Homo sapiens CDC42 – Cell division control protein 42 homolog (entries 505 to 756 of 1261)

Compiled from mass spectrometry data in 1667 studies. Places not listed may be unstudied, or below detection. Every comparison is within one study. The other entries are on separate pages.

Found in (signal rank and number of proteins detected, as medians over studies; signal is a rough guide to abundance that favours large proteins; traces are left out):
tumor-associated macrophages: #670 of 4700 (2 studies, 180 to 1200)
lymphoblastoid cells: #590 of 3600 (2 studies, 570 to 610)
iPSC-derived cardiomyocyte differentiation culture: #650 of 4400 (1 study)
vertebra bone marrow: #720 of 5400 (1 study)
Capan-2 cells: #480 of 2400 (3 studies, 450 to 520)
adrenal medulla: #480 of 2400 (1 study)
seminal vesicle: #420 of 1800 (1 study)
MCF7 and T47D cells: #850 of 7400 (1 study)
C3A cells: #580 of 3400 (1 study)
iPSC-derived astrocytes (Homo sapiens with JC polyomavirus): #860 of 7600 (1 study)
blastocyst: #750 of 5800 (1 study)
tumor interstitial fluid: #370 of 1400 (2 studies, 290 to 440)
prostate: #500 of 2500 (5 studies, 350 to 1400)
Huh7 cells (Homo sapiens with Severe acute respiratory syndrome coronavirus 2): #760 of 5900 (2 studies, 650 to 860)
left ventricle: #700 of 5000 (5 studies, 400 to 1500)
intervertebral disc (Homo sapiens with Mycobacterium tuberculosis): #370 of 1400 (1 study)
mitral valve: #540 of 3000 (1 study)
kidney organoids: #620 of 3800 (2 studies, 490 to 750)
epidermis: #430 of 1900 (3 studies, 320 to 1100)
H1944 cells: #520 of 2700 (1 study)
SUM159PT cells: #750 of 5600 (6 studies, 300 to 1800)
UM-UC-3 cells: #650 of 4100 (2 studies, 640 to 650)
intestine: #470 of 2200 (1 study)
HFE cells: #410 of 1700 (1 study)
entorhinal cortex: #700 of 4800 (1 study)
LN-229 cells: #450 of 2000 (2 studies, 370 to 530)
NUGC cells: #480 of 2200 (1 study)
KMS-34 cells: #690 of 4700 (1 study)
retina: #650 of 4100 (2 studies, 580 to 720)
brainstem organoids: #560 of 3000 (1 study)
ovary: #610 of 3600 (2 studies, 520 to 700)
glomerulus: #410 of 1700 (4 studies, 170 to 580)
colon submucosa/wall: #560 of 3000 (1 study)
H4 neuroglioma cells: #600 of 3500 (1 study)
QBI-293 cells: #860 of 7000 (1 study)
hematopoietic stem cells: #610 of 3500 (1 study)
primary hepatocytes: #720 of 4900 (3 studies, 620 to 750)
VM-Cub-1 cells: #500 of 2400 (1 study)
Caki-1 cells: #430 of 1700 (2 studies, 330 to 520)
stem cell-derived cardiomyocyte aggregates: #650 of 4000 (1 study)
SK-N-SH cells: #600 of 3300 (1 study)
HepaRG cells: #490 of 2200 (3 studies, 380 to 1000)
Huh7 cells (Homo sapiens with Poliovirus): #440 of 1800 (1 study)
DLD-1 cells: #640 of 3800 (9 studies, middle half 570 to 750)
skull bone marrow: #680 of 4300 (1 study)
OVCAR-8 cells: #670 of 4100 (2 studies, 340 to 1000)
meninges: #550 of 2800 (2 studies, 400 to 690)
liver: #710 of 4700 (21 studies, middle half 650 to 1000)
pheochromocytoma cells: #630 of 3600 (1 study)
fibroblasts (Homo sapiens with human cytomegalovirus): #850 of 6600 (1 study)
MRC-5 cells: #620 of 3500 (3 studies, 350 to 1300)
kidney tubulointerstitium: #860 of 6800 (1 study)
CFPAC-1 cells: #490 of 2200 (2 studies, 450 to 530)
subcutaneous adipose tissue: #580 of 3100 (4 studies, 420 to 930)
A1847 cells: #700 of 4400 (1 study)
low-grade serous ovarian cancer cells: #610 of 3400 (1 study)
Caki-2 cells: #320 of 910 (1 study)
C-28/I2 cells: #650 of 3800 (1 study)
SK-MEL-239 cells: #730 of 4700 (1 study)
pleura: #790 of 5500 (1 study)
NUGC-4 cells: #510 of 2300 (1 study)
right atrium: #770 of 5200 (2 studies, 630 to 920)
Hs 578T cells: #810 of 5800 (1 study)
H4 cells: #770 of 5100 (1 study)
MNT-1 cells: #820 of 5800 (2 studies, 690 to 940)
HEK293T cells (Homo sapiens with Human immunodeficiency virus 1): #320 of 890 (1 study)
cortical neurons: #500 of 2200 (1 study)
dermal microvascular endothelial cells: #880 of 6700 (2 studies, 440 to 1300)
occipital artery: #700 of 4200 (1 study)
retinal pigment epithelium: #910 of 7100 (1 study)
colon cancer cells: #850 of 6100 (1 study)
SU.86.86 cells: #960 of 7900 (1 study)
HCC1937 cells: #690 of 4100 (1 study)
temporal cortex: #750 of 4800 (2 studies, 650 to 860)
lung adenocarcinoma cells: #820 of 5600 (3 studies, 500 to 840)
HCC827 cells: #730 of 4500 (2 studies, 530 to 930)
tumor: #860 of 6200 (1 study)
MKN cells: #520 of 2200 (1 study)
MKL-1 cells (Homo sapiens with Merkel cell polyomavirus): #680 of 3900 (1 study)
pancreas: #730 of 4400 (4 studies, 550 to 810)
RPTEC/TERT1 cells: #630 of 3300 (2 studies, 540 to 730)
U-87 MG cells: #790 of 5200 (4 studies, 460 to 1600)
HEK293T cells: #800 of 5300 (46 studies, middle half 610 to 1100)
HBLAK cells: #540 of 2400 (1 study)
breast milk: #240 of 460 (1 study)
BT12 cells: #540 of 2400 (1 study)
iPSC-derived neural cells: #1000 of 8300 (1 study)
RKO cells: #800 of 5200 (9 studies, middle half 740 to 1000)
3D bone model: #640 of 3300 (1 study)
bone marrow reticulocytes: #470 of 1700 (1 study)
SW1990 cells: #940 of 7000 (1 study)
oral squamous cell carcinoma: #760 of 4600 (1 study)
RPE1 cells: #620 of 3000 (5 studies, 140 to 700)
temporal artery: #730 of 4200 (1 study)
MD55A3 cells: #990 of 7700 (1 study)
SNU-475 cells: #360 of 1000 (1 study)
Ishikawa cells: #830 of 5400 (2 studies, 380 to 1300)
spleen: #650 of 3200 (1 study)
NALM-6 cells: #1000 of 8100 (1 study)
2102Ep cells: #640 of 3200 (1 study)
umbilical artery: #260 of 500 (1 study)
HAP1 cells: #960 of 7100 (11 studies, middle half 750 to 1000)
oral squamous cell carcinoma tissue: #470 of 1700 (1 study)
lentoid bodies: #1100 of 8700 (1 study)
exocrine pancreas parenchyma: #570 of 2500 (1 study)
cortical organoids: #810 of 4900 (3 studies, 510 to 1000)
GAMG cells: #970 of 7000 (2 studies, 490 to 1500)
Expi293F cells: #680 of 3400 (1 study)
Huh1 cells: #890 of 5900 (2 studies, 600 to 1200)
appendix: #520 of 2000 (1 study)
anus: #590 of 2600 (1 study)
cerebral organoids: #910 of 6100 (7 studies, 480 to 1000)
synovial membrane: #980 of 7000 (1 study)
abdominal aorta: #290 of 600 (1 study)
A549 cells (Homo sapiens with Influenza A virus): #990 of 7100 (4 studies, 380 to 1400)
LS1034 cells: #1000 of 7900 (1 study)
DU145 cells: #930 of 6200 (2 studies, 670 to 1200)
MOLT-4 cells: #880 of 5600 (2 studies, 380 to 1400)
H292 cells: #480 of 1700 (1 study)
endometrial stromal cells: #420 of 1300 (1 study)
PL45 cells: #590 of 2500 (1 study)
mammary gland: #370 of 950 (1 study)
dental pulp stem cells: #790 of 4400 (1 study)
OCI cells: #640 of 2900 (1 study)
skull: #780 of 4200 (2 studies, 540 to 1000)
SF188 cells: #640 of 2800 (1 study)
HFF-1 cells (Homo sapiens with Human betaherpesvirus 5): #860 of 5100 (1 study)
BE(2)-C cells: #900 of 5400 (2 studies, 700 to 1100)
HCA2 fibroblasts: #540 of 2000 (1 study)
liver spheroids: #740 of 3700 (2 studies, 640 to 840)
HPAC cells: #600 of 2400 (3 studies, 520 to 840)
kidney: #660 of 3000 (9 studies, middle half 520 to 980)
Burkitt lymphoma tumor: #850 of 4900 (1 study)
OKF6/TERT1 cells: #790 of 4100 (1 study)
blood serum: #450 of 1300 (1 study)
trigeminal ganglion: #590 of 2300 (1 study)
adipose tissue mast cells: #670 of 3000 (1 study)
prostate tumor xenograft: #480 of 1500 (1 study)
myocardium: #660 of 2800 (1 study)
premotor cortex: #760 of 3700 (1 study)
HCCLM3 cells: #950 of 5800 (1 study)
peripheral nerve: #260 of 450 (1 study)
bronchoalveolar lavage fluid: #540 of 1800 (5 studies, 260 to 810)
vestibular schwannoma: #290 of 530 (1 study)
HFFF2 cells: #1000 of 6700 (1 study)
SK-N-BE(2) cells (Homo sapiens with Human alphaherpesvirus 3): #940 of 5600 (1 study)
skin mast cells: #680 of 2900 (1 study)
epidermis of skin equivalent: #770 of 3700 (1 study)
drain fluid: #490 of 1500 (1 study)
pancreatic stroma: #570 of 2000 (1 study)
metastatic tumor: #580 of 2100 (1 study)
ERα-CALUX cells: #880 of 4700 (1 study)
SW48 cells: #740 of 3400 (1 study)
left ventricle myocardium: #530 of 1700 (2 studies, 430 to 630)
iPSC-derived cortical neurons: #940 of 5500 (2 studies, 670 to 1200)
UPMM2 cells: #700 of 3000 (1 study)
EA.hy926 cells: #1100 of 7900 (2 studies, 770 to 1500)
reticulocytes: #440 of 1200 (1 study)
bone marrow stromal cells: #680 of 2800 (2 studies, 280 to 1100)
lung tumor: #830 of 4100 (4 studies, 580 to 930)
Hs68 cells: #440 of 1200 (1 study)
SUIT-2 cells: #620 of 2300 (2 studies, 590 to 650)
92-1 cells: #700 of 2900 (1 study)
AC16 cells (Homo sapiens with Severe acute respiratory syndrome coronavirus 2): #860 of 4400 (1 study)
LUHMES cells: #900 of 4700 (2 studies, 840 to 950)
thrombus: #550 of 1800 (2 studies, 510 to 590)
tumor pericytes: #980 of 5600 (1 study)
SK-N-SH cells (Homo sapiens with Japanese encephalitis virus): #740 of 3200 (1 study)
THP-1 macrophages (Homo sapiens with Vaccinia virus): #1100 of 7200 (1 study)
esophagus: #770 of 3400 (5 studies, 240 to 1800)
QH cells: #780 of 3500 (1 study)
UPMM3 cells: #750 of 3200 (1 study)
bronchoalveolar lavage fluid (Homo sapiens with Severe acute respiratory syndrome coronavirus 2): #360 of 720 (1 study)
placenta: #530 of 1600 (3 studies, 500 to 670)
bone marrow plasma cells: #830 of 3900 (1 study)
iPSC-derived neuronal cells: #1200 of 7600 (1 study)
uterosacral ligament: #390 of 870 (1 study)
right ventricle myocardium: #680 of 2600 (1 study)
dermal lymphatic endothelial cells: #900 of 4600 (1 study)
SK-N-SH cells (Homo sapiens with West Nile virus): #760 of 3200 (1 study)
A549 cells (Homo sapiens with Severe acute respiratory syndrome coronavirus 2): #860 of 4100 (4 studies, 360 to 1700)
wound fluid: #370 of 750 (1 study)
urine: #560 of 1700 (6 studies, 320 to 740)
HFFF-TERT fibroblasts (Homo sapiens with Vaccinia virus): #1100 of 6900 (2 studies, 970 to 1300)
adrenal gland: #1100 of 6300 (3 studies, 590 to 1100)
prefrontal cortex: #550 of 1600 (3 studies, 490 to 580)
kidney tubular epithelial cells: #1300 of 9200 (1 study)
intervertebral disc: #500 of 1400 (1 study)
saliva: #390 of 810 (6 studies, 260 to 460)
UPMD2 cells: #760 of 3200 (1 study)
proximal tubular epithelial cells: #1100 of 6400 (1 study)
right atrial appendage: #860 of 3900 (1 study)
esophageal epithelium: #680 of 2500 (1 study)
white blood cells: #630 of 2100 (2 studies, 120 to 1100)
SW480 and SW620 cells: #830 of 3700 (1 study)
Hs 766T cells: #680 of 2400 (2 studies, 660 to 700)
motor cortex: #760 of 3000 (1 study)
lymph node: #620 of 2000 (1 study)
chorionic villi: #540 of 1500 (1 study)
MDA-MB-468 cells: #1000 of 5600 (5 studies, 480 to 1600)
PC-3 and PC-3M cells: #720 of 2600 (1 study)
gingiva: #530 of 1400 (1 study)
stem cell-derived islets: #960 of 4700 (1 study)
colon organoids: #810 of 3300 (3 studies, 680 to 1000)
macrophages: #850 of 3600 (2 studies, 140 to 1600)
HPDE cells: #710 of 2500 (1 study)
NLF cells: #840 of 3600 (1 study)
ovarian clear cell carcinoma cells: #1100 of 6100 (1 study)
Huh7 cells (Homo sapiens with SARS coronavirus): #1100 of 6500 (1 study)
H9 embryonic stem cells: #960 of 4600 (1 study)
epithelium overlying fibroblastic foci: #720 of 2500 (1 study)
medulloblastoma: #1300 of 7700 (2 studies, 330 to 2200)
A431/CCKBR cells: #850 of 3500 (1 study)
embryonic stem cells: #1200 of 7100 (6 studies, 340 to 2400)
ABC-1 cells: #830 of 3300 (1 study)
WPMY-1 cells: #800 of 3100 (1 study)
amniotic fluid cells: #610 of 1800 (3 studies, 93 to 1000)
gastric tumor tissue immune cells: #590 of 1600 (1 study)
triple-negative breast cancer cells: #700 of 2300 (1 study)
HFFF-TERT fibroblasts: #1200 of 6900 (2 studies, 960 to 1500)
hepatocyte spheroids: #840 of 3200 (3 studies, 500 to 970)
GP2d cells: #1200 of 6200 (1 study)
coronary artery endothelial cells: #930 of 3900 (4 studies, 140 to 3300)
RERF-LC-KJ cells: #850 of 3300 (1 study)
HFFF-TERT fibroblasts (Homo sapiens with Human betaherpesvirus 5): #1300 of 7000 (2 studies, 1100 to 1400)
cancer cell lines: #1300 of 6900 (2 studies, 340 to 2200)
arterial media: #390 of 670 (1 study)
hepatocytes: #900 of 3500 (7 studies, 580 to 1600)
iPSC-derived podocytes: #880 of 3400 (1 study)
naive pluripotent stem cells: #1000 of 4300 (1 study)
CA1 region of hippocampus: #1100 of 5300 (1 study)
MUTZ-3 cells: #990 of 4200 (1 study)
WaGa cells (Homo sapiens with Merkel cell polyomavirus): #990 of 4200 (1 study)
thyroid: #690 of 2000 (2 studies, 570 to 810)
breast tumor: #990 of 4100 (7 studies, 370 to 1500)
RC-K8 cells: #1400 of 7800 (1 study)
iPSC-derived neural stem cells (Homo sapiens with Zika virus): #600 of 1500 (1 study)
cerebellar cortex: #530 of 1100 (2 studies, 510 to 550)
451Lu cells: #990 of 4000 (1 study)
iPSC-derived neural stem cells (Homo sapiens with Dengue virus): #610 of 1500 (1 study)
embryoid bodies: #1300 of 7200 (1 study)
gingival epithelial cells: #540 of 1100 (1 study)
HFF cells infected with parasites (Toxoplasma gondii with Homo sapiens): #1000 of 4000 (1 study)
acute myeloid leukemia cells: #1000 of 4300 (1 study)
osteoblasts: #1400 of 7100 (1 study)
neural stem cell spheroids: #830 of 2600 (1 study)
fibroblasts (Homo sapiens with Human betaherpesvirus 5): #1300 of 6900 (1 study)
A549 cells (Homo sapiens with Simian adenovirus Y25 with Severe acute respiratory syndrome coronavirus 2): #1300 of 6400 (1 study)
C1R cells: #770 of 2200 (1 study)
TEX cells: #1300 of 6800 (1 study)
oocytes: #720 of 1900 (1 study)
Hep3B2.1-7 cells: #1300 of 6600 (1 study)